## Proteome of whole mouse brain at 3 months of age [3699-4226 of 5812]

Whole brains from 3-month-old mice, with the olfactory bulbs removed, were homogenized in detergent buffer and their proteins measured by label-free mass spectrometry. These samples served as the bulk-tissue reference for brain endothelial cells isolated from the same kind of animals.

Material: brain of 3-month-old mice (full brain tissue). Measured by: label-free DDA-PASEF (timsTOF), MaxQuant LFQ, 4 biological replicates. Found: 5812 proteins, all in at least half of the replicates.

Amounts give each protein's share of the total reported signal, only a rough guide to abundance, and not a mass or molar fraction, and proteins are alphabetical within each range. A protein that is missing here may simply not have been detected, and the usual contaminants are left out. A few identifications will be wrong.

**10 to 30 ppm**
gene,name
Aamdc,Mth938 domain-containing protein
Aars2,"Alanine--tRNA ligase, mitochondrial"
Aass,"Alpha-aminoadipic semialdehyde synthase, mitochondrial"
Abcb1a,ATP-dependent translocase ABCB1
Abhd4,(Lyso)-N-acylphosphatidylethanolamine lipase
Acbd5,Acyl-CoA-binding domain-containing protein 5
Acp6,Lysophosphatidic acid phosphatase type 6
Acsl5,Long-chain-fatty-acid--CoA ligase 5
Acy3,N-acyl-aromatic-L-amino acid amidohydrolase (carboxylate-forming)
Adar,Double-stranded RNA-specific adenosine deaminase
Adhfe1,"Hydroxyacid-oxoacid transhydrogenase, mitochondrial"
Adpgk,ADP-dependent glucokinase
Agrn,Agrin
Ahctf1,Protein ELYS
Aida,"Axin interactor, dorsalization-associated protein"
Akap8,A-kinase anchor protein 8
Akt1,RAC-alpha serine/threonine-protein kinase
Alg11,"GDP-Man:Man(3)GlcNAc(2)-PP-Dol alpha-1,2-mannosyltransferase"
Anapc5,Anaphase-promoting complex subunit 5
Ankh,Mineralization regulator ANKH
Ankle2,Ankyrin repeat and LEM domain-containing protein 2
Ankrd28,Serine/threonine-protein phosphatase 6 regulatory ankyrin repeat subunit A
Anpep,Aminopeptidase N
Apoa1,Apolipoprotein A-I
Arf2,ADP-ribosylation factor 2
Arid1a,AT-rich interactive domain-containing protein 1A
Armh3,Armadillo-like helical domain-containing protein 3
Arpc1b,Actin-related protein 2/3 complex subunit 1B
Atp8a2,Phospholipid-transporting ATPase IB
Atpaf2,ATP synthase mitochondrial F1 complex assembly factor 2
Atxn7l3b,Ataxin-7-like protein 3B
B630019K06Rik,RIKEN cDNA B630019K06 gene
Bag1,BAG family molecular chaperone regulator 1
Bag2,BAG family molecular chaperone regulator 2
Bcl2l1,Bcl-2-like protein 1
Becn1,Beclin-1
Bltp3a,Bridge-like lipid transfer protein family member 3A
Bnip2,BCL2/adenovirus E1B 19 kDa protein-interacting protein 2
Bnip3,BCL2/adenovirus E1B 19 kDa protein-interacting protein 3
Borcs5,BLOC-1-related complex subunit 5
C1qtnf4,Complement C1q tumor necrosis factor-related protein 4
C9orf72,Guanine nucleotide exchange factor C9orf72 homolog
Cacnb1,Voltage-dependent L-type calcium channel subunit beta-1
Cacnb3,Voltage-dependent L-type calcium channel subunit beta-3
Cacng7,Voltage-dependent calcium channel gamma-7 subunit
Cast,Calpastatin
Cbarp,Voltage-dependent calcium channel beta subunit-associated regulatory protein
Ccdc85c,Coiled-coil domain-containing protein 85C
Ccdc90b,"Coiled-coil domain-containing protein 90B, mitochondrial"
Ccdc91,Coiled-coil domain-containing protein 91
Cdk14,Cyclin-dependent kinase 14
Cdk16,Cyclin-dependent kinase 16
Cdkl5,Cyclin-dependent kinase-like 5
Cep76,Centrosomal protein of 76 kDa
Chmp2b,Charged multivesicular body protein 2b
Clcn6,H(+)/Cl(-) exchange transporter 6
Clic6,Chloride intracellular channel protein 6
Clpb,Mitochondrial disaggregase
Clptm1l,Lipid scramblase CLPTM1L
Cnnm1,Metal transporter CNNM1
Cnnm2,Metal transporter CNNM2
Cnnm3,Metal transporter CNNM3
Coa7,Cytochrome c oxidase assembly factor 7
Cog3,Conserved oligomeric Golgi complex subunit 3
Commd1,COMM domain-containing protein 1
Commd8,COMM domain-containing protein 8
Coq6,"Ubiquinone biosynthesis monooxygenase COQ6, mitochondrial"
Cpeb3,Cytoplasmic polyadenylation element-binding protein 3
Cpm,Carboxypeptidase M
Cpne9,Copine-9
Crocc,Rootletin
Csk,Tyrosine-protein kinase CSK
Csnk1a1,Casein kinase I isoform alpha
Ctbs,Di-N-acetylchitobiase
Ctnna3,Catenin alpha-3
Ctnnal1,Alpha-catulin
Ctnnbl1,Beta-catenin-like protein 1
Ctsf,Cathepsin F
Ctsz,Cathepsin Z
Cuedc2,CUE domain-containing protein 2
Cul4a,Cullin-4A
Custos,Protein CUSTOS
Cyth1,Cytohesin-1
D17h6s53e,Uncharacterized protein C6orf47 homolog
Daam2,Disheveled-associated activator of morphogenesis 2
Dao,D-amino-acid oxidase
Dcun1d2,DCN1-like protein 2
Dcun1d3,DCN1-like protein 3
Ddx23,Probable ATP-dependent RNA helicase DDX23
Dennd10,DENN domain-containing protein 10
Dennd5b,DENN domain-containing protein 5B
Derl1,Derlin-1
Dgkq,Diacylglycerol kinase theta
Dglucy,"D-glutamate cyclase, mitochondrial"
Dhrs7,Dehydrogenase/reductase SDR family member 7
Dhx30,ATP-dependent RNA helicase DHX30
Diablo,Diablo IAP-binding mitochondrial protein
Dkk3,Dickkopf-related protein 3
Dnajc16,DnaJ homolog subfamily C member 16
Dnajc3,DnaJ homolog subfamily C member 3
Dner,Delta and Notch-like epidermal growth factor-related receptor
Doc2a,Double C2-like domain-containing protein alpha
Dock7,Dedicator of cytokinesis protein 7
Dock9,Dedicator of cytokinesis protein 9
Dpp8,Dipeptidyl peptidase 8
Dpy19l1,Protein C-mannosyl-transferase DPY19L1
Dtd2,D-aminoacyl-tRNA deacylase 2
Dusp23,Dual specificity protein phosphatase 23
Dyrk1a,Dual specificity tyrosine-phosphorylation-regulated kinase 1A
Eef1akmt4-Ece2,EEF1AKMT4-ECE2 readthrough transcript protein
Eefsec,Selenocysteine-specific elongation factor
Efl1,Elongation factor-like GTPase 1
Eif4e2,Eukaryotic translation initiation factor 4E type 2
Eif5b,Eukaryotic translation initiation factor 5B
Elapor2,Endosome/lysosome-associated apoptosis and autophagy regulator family member 2
Elfn1,Protein ELFN1
Elfn2,Protein phosphatase 1 regulatory subunit 29
Elp6,Elongator complex protein 6
Eng,Endoglin
Entpd1,Ectonucleoside triphosphate diphosphohydrolase 1
Ephb6,Ephrin type-B receptor 6
Erbin,Erbin
Erg28,Ergosterol biosynthetic protein 28 homolog
Erlec1,Endoplasmic reticulum lectin 1
Esyt1,Extended synaptotagmin-1
Etnk1,Ethanolamine kinase 1
Etnppl,Ethanolamine-phosphate phospho-lyase
Fam151b,Protein FAM151B
Fam163b,Protein FAM163B
Fam171a1,"Family with sequence similarity 171, member A1"
Fbxo21,F-box only protein 21
Fbxo44,F-box only protein 44
Fcsk,L-fucose kinase
Fgfr1op2,FGFR1 oncogene partner 2 homolog
Fhip1b,FHF complex subunit HOOK-interacting protein 1B
Fmnl2,Formin-like protein 2
Fnbp1l,Formin-binding protein 1-like
Frmd5,FERM domain-containing protein 5
Fryl,FRY like transcription coactivator
Fubp3,Far upstream element (FUSE) binding protein 3
Fxn,"Frataxin, mitochondrial"
Gabra5,Gamma-aminobutyric acid receptor subunit alpha-5
Gabra6,Gamma-aminobutyric acid receptor subunit alpha-6
Galc,Galactocerebrosidase
Gale,UDP-glucose 4-epimerase
Galnt16,Polypeptide N-acetylgalactosaminyltransferase 16
Gba1,Lysosomal acid glucosylceramidase
Gemin5,Gem-associated protein 5
Get4,Golgi to ER traffic protein 4 homolog
Gfm2,"Ribosome-releasing factor 2, mitochondrial"
Gfod1,Glucose-fructose oxidoreductase domain-containing protein 1
GOLGA7B,Golgin subfamily A member 7B
Golt1b,Vesicle transport protein GOT1B
Gon7,EKC/KEOPS complex subunit GON7
Gopc,Golgi-associated PDZ and coiled-coil motif-containing protein
Gorasp1,Golgi reassembly-stacking protein 1
Gosr1,Golgi SNAP receptor complex member 1
Gpaa1,GPI-anchor transamidase component GPAA1
Gpcpd1,Glycerophosphocholine phosphodiesterase GPCPD1
Gprasp2,G-protein coupled receptor-associated sorting protein 2
Gramd4,GRAM domain-containing protein 4
Grid2ip,Delphilin
Grin2a,"Glutamate receptor ionotropic, NMDA 2A"
Grk6,G protein-coupled receptor kinase 6
Grm4,Metabotropic glutamate receptor 4
Gstt1,Glutathione S-transferase theta-1
Gstt3,Glutathione S-transferase theta-3
Gtf2f1,General transcription factor IIF subunit 1
Gucy1a1,Guanylate cyclase soluble subunit alpha-1
Guf1,"Translation factor Guf1, mitochondrial"
H2az2/H2az1,Histone H2A.V
Hdhd5,Haloacid dehalogenase-like hydrolase domain-containing 5
Heatr5b,HEAT repeat-containing protein 5B
Heph,Hephaestin
Hikeshi,Protein Hikeshi
Hmgn5,High mobility group nucleosome-binding domain-containing protein 5
Hscb,Iron-sulfur cluster co-chaperone protein HscB
Hsd11b1,11-beta-hydroxysteroid dehydrogenase 1
Hspa12b,Heat shock 70 kDa protein 12B
Ift22,Intraflagellar transport protein 22 homolog
Igsf9b,Protein turtle homolog B
Insr,Insulin receptor
Ip6k1,Inositol hexakisphosphate kinase 1
Ipcef1,Interactor protein for cytohesin exchange factors 1
Ipo11,Importin-11
Iqgap1,Ras GTPase-activating-like protein IQGAP1
Iqgap2,Ras GTPase-activating-like protein IQGAP2
Irf2bpl,Probable E3 ubiquitin-protein ligase IRF2BPL
Isyna1,Inositol-3-phosphate synthase 1
Itsn2,Intersectin-2
Jagn1,Protein jagunal homolog 1
Josd2,Josephin-2
Kcna4,Potassium voltage-gated channel subfamily A member 4
Kcnb2,Potassium voltage-gated channel subfamily B member 2
Kcnip2,A-type potassium channel modulatory protein KCNIP2
Kcnj6,G protein-activated inward rectifier potassium channel 2
Kiaa1671,Uncharacterized protein KIAA1671
Kidins220,Kinase D-interacting substrate of 220 kDa
Kif5a,Kinesin heavy chain isoform 5A
Klc4,Kinesin light chain 4
Kyat1,Kynurenine--oxoglutarate transaminase 1
Lamp2,Lysosome-associated membrane glycoprotein 2
Lgmn,Legumain
Lias,"Lipoyl synthase, mitochondrial"
Limch1,LIM and calponin homology domains-containing protein 1
Lipe,Hormone-sensitive lipase
Lipt2,"Octanoyl-[acyl-carrier-protein]:protein N-octanoyltransferase LIPT2, mitochondrial"
Lpp,Lipoma-preferred partner homolog
Lrfn1,Leucine-rich repeat and fibronectin type III domain-containing protein 1
Lrrc8c,Volume-regulated anion channel subunit LRRC8C
Lrrfip1,Leucine-rich repeat flightless-interacting protein 1
Lrrtm2,Leucine-rich repeat transmembrane neuronal protein 2
Lrsam1,E3 ubiquitin-protein ligase LRSAM1
Lsm14a,Protein LSM14 homolog A
Luc7l,Putative RNA-binding protein Luc7-like 1
Luc7l3,Luc7-like protein 3
Lyplal1,Lysophospholipase-like protein 1
Lzts1,Leucine zipper putative tumor suppressor 1
Map3k5,Mitogen-activated protein kinase kinase kinase 5
Map4k2,Mitogen-activated protein kinase kinase kinase kinase 2
Map4k3,Mitogen-activated protein kinase kinase kinase kinase 3
Mark4,MAP/microtubule affinity-regulating kinase 4
Mars2,"Methionine--tRNA ligase, mitochondrial"
Mast1,Microtubule-associated serine/threonine-protein kinase 1
Mcam,Cell surface glycoprotein MUC18
Megf10,Multiple epidermal growth factor-like domains protein 10
Metap1,Methionine aminopeptidase 1
Mgrn1,E3 ubiquitin-protein ligase MGRN1
Miga1,Mitoguardin 1
Mindy2,Ubiquitin carboxyl-terminal hydrolase MINDY-2
Minpp1,Multiple inositol polyphosphate phosphatase 1
Mllt11,Protein AF1q
Mob1a/Mob1b,MOB kinase activator 1A
Mospd1,Motile sperm domain-containing protein 1
Mpdz,Multiple PDZ domain protein
Mprip,Myosin phosphatase Rho-interacting protein
Mrpl1,Large ribosomal subunit protein uL1m
Mrpl13,Large ribosomal subunit protein uL13m
Mrpl14,Large ribosomal subunit protein uL14m
Mrpl15,Large ribosomal subunit protein uL15m
Mrpl21,Large ribosomal subunit protein bL21m
Mrpl24,Large ribosomal subunit protein uL24m
Mrpl37,Large ribosomal subunit protein mL37
Mrpl39,Large ribosomal subunit protein mL39
Mrpl46,Large ribosomal subunit protein mL46
Mrpl49,Large ribosomal subunit protein mL49
Mrpl53,Large ribosomal subunit protein mL53
Mrpl58,Large ribosomal subunit protein mL62
Mrps15,Small ribosomal subunit protein uS15m
Mrps16,Small ribosomal subunit protein bS16m
Mrps21,Small ribosomal subunit protein bS21m
Mrps22,Small ribosomal subunit protein mS22
Mrps28,Small ribosomal subunit protein bS1m
Mrps30,Large ribosomal subunit protein mL65
Mrps31,Small ribosomal subunit protein mS31
Msh2,DNA mismatch repair protein Msh2
Msmo1,Methylsterol monooxygenase 1
Msrb2,"Methionine-R-sulfoxide reductase B2, mitochondrial"
Mta2,Metastasis-associated protein MTA2
Mta3,Metastasis-associated protein MTA3
Mterf2,"Transcription termination factor 2, mitochondrial"
Mtif2,"Translation initiation factor IF-2, mitochondrial"
Mtmr12,Myotubularin-related protein 12
Mtpap,"Poly(A) RNA polymerase, mitochondrial"
Mtrex,Exosome RNA helicase MTR4
Mtus2,Microtubule-associated tumor suppressor candidate 2 homolog
Mvd,Diphosphomevalonate decarboxylase
Mvk,Mevalonate kinase
Mvp,Major vault protein
Naa10,N-alpha-acetyltransferase 10
Naa30,N-alpha-acetyltransferase 30
Naa35,"N-alpha-acetyltransferase 35, NatC auxiliary subunit"
Naaa,N-acylethanolamine-hydrolyzing acid amidase
Naprt,Nicotinate phosphoribosyltransferase
Ncbp2as2,Ncbp2 antisense 2 (head to head)
Nckap1l,Nck-associated protein 1-like
Ncstn,Nicastrin
Ndc1,Nucleoporin NDC1
Ndufaf1,"Complex I intermediate-associated protein 30, mitochondrial"
Ndufaf7,"Protein arginine methyltransferase NDUFAF7, mitochondrial"
Nell2,Protein kinase C-binding protein NELL2
Nfix,Nuclear factor 1 X-type
Nhlrc2,NHL repeat-containing protein 2
Nipa1,Magnesium transporter NIPA1
Nlgn1,Neuroligin-1
Nlgn4l,Neuroligin 4-like
Nop16,Nucleolar protein 16
Npdc1,Neural proliferation differentiation and control protein 1
Nr3c1,Glucocorticoid receptor
Nras,GTPase NRas
Ntng1,Netrin-G1
Ntng2,Netrin-G2
Ntpcr,Cancer-related nucleoside-triphosphatase homolog
Nub1,NEDD8 ultimate buster 1
Nubpl,Iron-sulfur cluster transfer protein NUBPL
Nufip2,FMR1-interacting protein NUFIP2
Numa1,Nuclear mitotic apparatus protein 1
Nup153,Nuclear pore complex protein Nup153
Nup160,Nuclear pore complex protein Nup160
Nup205,Nucleoporin 205
Nup54,Nuclear pore complex protein Nup54
Nup62,Nuclear pore glycoprotein p62
Nup88,Nuclear pore complex protein Nup88
Ogfod1,Prolyl 3-hydroxylase OGFOD1
Olfm2,Noelin-2
Osbpl6,Oxysterol-binding protein-related protein 6
Otud6b,Deubiquitinase OTUD6B
Otud7b,OTU domain-containing protein 7B
Oxnad1,Oxidoreductase NAD-binding domain-containing protein 1
Pacsin3,Protein kinase C and casein kinase II substrate protein 3
Pak5,Serine/threonine-protein kinase PAK 5
Palmd,Palmdelphin
Parva,Alpha-parvin
Parvb,Beta-parvin
Pcdh7,Protocadherin 7
Pcdh9,Protocadherin 9
Pcdhgc5,Protocadherin gamma-C5
Pcif1,mRNA (2'-O-methyladenosine-N(6)-)-methyltransferase
Pcmtd1,Protein-L-isoaspartate O-methyltransferase domain-containing protein 1
Pcyt1a,Choline-phosphate cytidylyltransferase A
Pde1c,"Dual specificity calcium/calmodulin-dependent 3',5'-cyclic nucleotide phosphodiesterase 1C"
Pgam2,Phosphoglycerate mutase 2
Pgm2,Phosphopentomutase
Phf3,PHD finger protein 3
Phospho1,Phosphoethanolamine/phosphocholine phosphatase
Phyhd1,Phytanoyl-CoA dioxygenase domain-containing protein 1
Pi4k2a,Phosphatidylinositol 4-kinase type 2-alpha
Pigk,GPI-anchor transamidase
Pigs,GPI-anchor transamidase component PIGS
Pik3cb,"Phosphatidylinositol 4,5-bisphosphate 3-kinase catalytic subunit beta isoform"
Pin4,Peptidyl-prolyl cis-trans isomerase NIMA-interacting 4
Pir,Pirin
Plch2,"1-phosphatidylinositol 4,5-bisphosphate phosphodiesterase eta-2"
Plekhb1,Pleckstrin homology domain-containing family B member 1
Plekhm2,Pleckstrin homology domain-containing family M member 2
Plxdc1,Plexin domain-containing protein 1
Plxnc1,Plexin-C1
Pnma8b,PNMA family member 8B
Pnn,Pinin
Pnpla8,Calcium-independent phospholipase A2-gamma
Podxl2,Podocalyxin-like protein 2
Poldip2,Polymerase delta-interacting protein 2
Poldip3,Polymerase delta-interacting protein 3
Polr2h,"DNA-directed RNA polymerases I, II, and III subunit RPABC3"
Polr2i,DNA-directed RNA polymerase II subunit RPB9
Pon2,Serum paraoxonase/arylesterase 2
Ppfia1,Ppfia1 protein
Ppfia4,Liprin-alpha 4
Ppip5k1,Inositol hexakisphosphate and diphosphoinositol-pentakisphosphate kinase 1
Ppp1r12b,Protein phosphatase 1 regulatory subunit 12B
Ppp1r17,Protein phosphatase 1 regulatory subunit 17
Ppp6r1,Serine/threonine-protein phosphatase 6 regulatory subunit 1
Prelid3a,PRELI domain containing protein 3A
Prkaa2,5'-AMP-activated protein kinase catalytic subunit alpha-2
Prkci,Protein kinase C iota type
Prmt8,Protein arginine N-methyltransferase 8
Prom1,Prominin-1
Prrc1,Protein PRRC1
Psmg1,Proteasome assembly chaperone 1
Ptdss1,Phosphatidylserine synthase 1
Ptp4a1,Protein tyrosine phosphatase type IVA 1
Ptpre,Receptor-type tyrosine-protein phosphatase epsilon
Pum1,Pumilio homolog 1
Purg,Purine-rich element-binding protein gamma
QNG1,Queuosine 5'-phosphate N-glycosylase/hydrolase
Rab28,Ras-related protein Rab-28
Rabepk,Rab9 effector protein with kelch motifs
Rabgap1l,Rab GTPase-activating protein 1-like
Ranbp2,E3 SUMO-protein ligase RanBP2
Rbfox1,RNA binding protein fox-1 homolog 1
Rbm25,RNA-binding protein 25
Rbmxl1,"RNA binding motif protein, X-linked-like-1"
Reps2,RalBP1-associated Eps domain-containing protein 2
Retreg2,Reticulophagy regulator 2
Rftn1,Raftlin
Rgs12,Regulator of G-protein signaling 12
Rictor,Rapamycin-insensitive companion of mTOR
Rilpl1,RILP-like protein 1
Rims4,Regulating synaptic membrane exocytosis protein 4
Rmnd5a,E3 ubiquitin-protein ligase RMND5A
Rnf123,E3 ubiquitin-protein ligase RNF123
Rnf126,E3 ubiquitin-protein ligase RNF126
Rnf141,RING finger protein 141
Rnf25,E3 ubiquitin-protein ligase RNF25
Rp2,Protein XRP2
Rpa2,Replication protein A 32 kDa subunit
Rpa3,Replication protein A 14 kDa subunit
Rpl35a,Large ribosomal subunit protein eL33
Rprd1a,Regulation of nuclear pre-mRNA domain-containing protein 1A
Rps6ka2,Ribosomal protein S6 kinase alpha-2
Rps6kb1,Ribosomal protein S6 kinase beta-1
Rusf1,RUS family member 1
S100a16,Protein S100-A16
S1pr5,Sphingosine 1-phosphate receptor 5
Saal1,Protein SAAL1
Samhd1,Deoxynucleoside triphosphate triphosphohydrolase SAMHD1
Sap18,Histone deacetylase complex subunit SAP18
Sardh,"Sarcosine dehydrogenase, mitochondrial"
Sart1,U4/U6.U5 tri-snRNP-associated protein 1
Scn4b,Sodium channel regulatory subunit beta-4
Scrn2,Secernin-2
Sdf4,45 kDa calcium-binding protein
Sdhaf2,"Succinate dehydrogenase assembly factor 2, mitochondrial"
Sec11c,Signal peptidase complex catalytic subunit SEC11C
Sema7a,Semaphorin-7A
Sephs2,"Selenide, water dikinase 2"
Septin10,Septin-10
Sf3a2,Splicing factor 3A subunit 2
Shfl,Shiftless antiviral inhibitor of ribosomal frameshifting protein homolog
Shisa9,Protein shisa-9
Skic2,Superkiller complex protein 2
Skic3,Superkiller complex protein 3
Slc12a6,Solute carrier family 12 member 6
Slc13a5,Na(+)/citrate cotransporter
Slc24a4,Sodium/potassium/calcium exchanger 4
Slc25a19,Mitochondrial thiamine pyrophosphate carrier
Slc38a2,Sodium-coupled neutral amino acid symporter 2
Slc7a11,Cystine/glutamate transporter
Slc9a7,Sodium/hydrogen exchanger 7
Slitrk1,SLIT and NTRK-like protein 1
Smad4,Mothers against decapentaplegic homolog 4
Smarca2,SWI/SNF-related matrix-associated actin-dependent regulator of chromatin subfamily A member 2
Smarcd1,SWI/SNF-related matrix-associated actin-dependent regulator of chromatin subfamily D member 1
Smarce1,SWI/SNF-related matrix-associated actin-dependent regulator of chromatin subfamily E member 1
Smc3,Structural maintenance of chromosomes protein 3
Smdt1,"Essential MCU regulator, mitochondrial"
Smpd1,Sphingomyelin phosphodiesterase
Smyd5,Protein-lysine N-trimethyltransferase SMYD5
Snap29,Synaptosomal-associated protein 29
Snf8,Vacuolar-sorting protein SNF8
Snrk,SNF-related serine/threonine-protein kinase
Snrpf,Small nuclear ribonucleoprotein F
Snx17,Sorting nexin-17
Spag7,Sperm-associated antigen 7
Spin1,Spindlin-1
Spns1,Protein spinster homolog 1
Spryd7,SPRY domain-containing protein 7
Srgap1,SLIT-ROBO Rho GTPase-activating protein 1
Srrm1,Serine/arginine repetitive matrix protein 1
Stam2,Signal transducing adapter molecule 2
Stat1,Signal transducer and activator of transcription 1
Steap3,Metalloreductase STEAP3
Stmn2,Stathmin-2
Stom,Stomatin
Stx5,Syntaxin-5
Supt6h,Transcription elongation factor SPT6
Susd2,Sushi domain-containing protein 2
Syt11,Synaptotagmin-11
Syt3,Synaptotagmin-3
Syvn1,E3 ubiquitin-protein ligase synoviolin
Tab1,TGF-beta-activated kinase 1 and MAP3K7-binding protein 1
Taok2,Serine/threonine-protein kinase TAO2
Tapt1,Transmembrane anterior posterior transformation protein 1
Tbc1d13,TBC1 domain family member 13
Tbc1d17,TBC1 domain family member 17
Tbc1d22b,"TBC1 domain family, member 22B"
Tbc1d9b,TBC1 domain family member 9B
Tbck,TBC domain-containing protein kinase-like protein
Tbl2,Transducin beta-like protein 2
Tbr1,T-box brain protein 1
Tcf25,Ribosome quality control complex subunit TCF25
Tek,Angiopoietin-1 receptor
Tenm1,Teneurin-1
Thyn1,Thymocyte nuclear protein 1
Tmem132a,Transmembrane protein 132A
Tmem201,Transmembrane protein 201
Tmem256,Transmembrane protein 256
Tmem87b,Transmembrane protein 87B
Tnfrsf21,Tumor necrosis factor receptor superfamily member 21
Tns1,Tensin-1
Top1,DNA topoisomerase 1
Tp53bp1,TP53-binding protein 1
Tpmt,Thiopurine S-methyltransferase
Trappc12,Trafficking protein particle complex subunit 12
Trappc14,Trafficking protein particle complex subunit 14
Trim27,Zinc finger protein RFP
Trim32,E3 ubiquitin-protein ligase TRIM32
Trmt10c,tRNA methyltransferase 10 homolog C
Ttbk1,Tau-tubulin kinase 1
Ttc19,"Tetratricopeptide repeat protein 19, mitochondrial"
Ttc33,Tetratricopeptide repeat protein 33
Ttc39b,Tetratricopeptide repeat protein 39B
Ttc39c,Tetratricopeptide repeat protein 39C
Ttpal,Alpha-tocopherol transfer protein-like
Ttyh2,Protein tweety homolog 2
Tubb1,Tubulin beta-1 chain
Tubgcp2,Gamma-tubulin complex component 2
Ube2j1,Ubiquitin-conjugating enzyme E2 J1
Ubl5,Ubiquitin-like protein 5
Ublcp1,Ubiquitin-like domain-containing CTD phosphatase 1
Ubp1,Upstream-binding protein 1
Ubxn2b,UBX domain-containing protein 2B
Ubxn7,UBX domain-containing protein 7
Uckl1,Uridine-cytidine kinase-like 1
Ufl1,E3 UFM1-protein ligase 1
Ufsp2,Ufm1-specific protease 2
Umps,Uridine 5'-monophosphate synthase
Unc13c,Protein unc-13 homolog C
Unc5c,Netrin receptor UNC5C
Usp31,Ubiquitin carboxyl-terminal hydrolase
Usp8,Ubiquitin carboxyl-terminal hydrolase 8
Vamp7,Vesicle-associated membrane protein 7
Vasp,Vasodilator-stimulated phosphoprotein
Vezt,Vezatin
Vipas39,Spermatogenesis-defective protein 39 homolog
Vps37a,Vacuolar protein sorting-associated protein 37A
Wasf2,Actin-binding protein WASF2
Washc1,WASH complex subunit 1
Wdr20,WD repeat-containing protein 20
Wdr59,GATOR2 complex protein WDR59
Wnk1,Serine/threonine-protein kinase WNK1
Wrnip1,ATPase WRNIP1
Xpot,Exportin-T
Xrn2,5'-3' exoribonuclease 2
Ybx1,Y-box-binding protein 1
Yrdc,Threonylcarbamoyl-AMP synthase
Ythdf3,YTH domain-containing family protein 3
Zbtb7a,Zinc finger and BTB domain-containing protein 7A
Zc3h15,Zinc finger CCCH domain-containing protein 15
Zc3h4,Zinc finger CCCH domain-containing protein 4
Zc3h7b,Zinc finger CCCH type containing 7B
Zdhhc17,Palmitoyltransferase ZDHHC17
Zfpl1,Zinc finger protein-like 1
Zfr,Zinc finger RNA-binding protein
Zfr2,Zinc finger RNA binding protein 2
Zmat2,Zinc finger matrin-type protein 2
Znf22,Zinc finger protein 22
Zw10,Centromere/kinetochore protein zw10 homolog